Title: PE O-18:2_20:4

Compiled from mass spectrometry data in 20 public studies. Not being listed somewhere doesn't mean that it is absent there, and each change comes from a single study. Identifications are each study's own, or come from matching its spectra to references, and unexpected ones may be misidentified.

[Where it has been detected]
blood plasma (Homo sapiens) — 2 studies
left ventricle (Homo sapiens) — 2 studies
skeletal muscle (Danio rerio) — 1 study
whole body (Haemonchus contortus) — 1 study
tongue (Homo sapiens) — 1 study
A549 cells (Homo sapiens) — 1 study
A549 cells (Homo sapiens with Rickettsia parkeri) — 1 study
feces (Homo sapiens) — 1 study
subcutaneous adipocytes (Homo sapiens) — 1 study
MIA PaCa-2 cells (Homo sapiens) — 1 study
PANC-1 cells (Homo sapiens) — 1 study
blood (Homo sapiens) — 1 study
dorsolateral prefrontal cortex (Homo sapiens) — 1 study
adrenal gland (Mus musculus) — 1 study
brain (Mus musculus) — 1 study
ear skin (Mus musculus) — 1 study
eye (Mus musculus) — 1 study
retina (Mus musculus) — 1 study
lung (Mus musculus) — 1 study
lung (Mus musculus with Mycobacterium tuberculosis) — 1 study
adipose tissue (Mus musculus) — 1 study
liver (Mus musculus) — 1 study
blood plasma (Mus musculus) — 1 study
bone marrow myeloid cells (Mus musculus) — 1 study
optic chiasm (Xenopus laevis) — 1 study
optic tectum (Xenopus laevis) — 1 study

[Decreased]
ear skin of 8-10 week old male C57BL/6J mice; Fads2 knockout vs wild type: 1.6× (n=3)